Mus musculus Glutathione S-transferase theta-4 (Gstt4) [Q9D4P7]

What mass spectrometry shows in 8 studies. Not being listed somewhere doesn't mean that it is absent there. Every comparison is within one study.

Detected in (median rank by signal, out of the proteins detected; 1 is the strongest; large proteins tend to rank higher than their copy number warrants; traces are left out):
* sperm: rank 1700 of 4200 (3 studies, 1200 to 2200)
* testis: rank 3500 of 5900 (3 studies, 3200 to 3600)
* round spermatids: rank 3400 of 5200 (1 study)

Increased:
* sorted male germ cells from mouse testis | round spermatids vs late diplotene spermatocytes | quantified only in Round spermatids (n=3)

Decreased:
* testes of adult mice | Mov10l1 conditional knockout vs littermate control | 8.6x (n=5)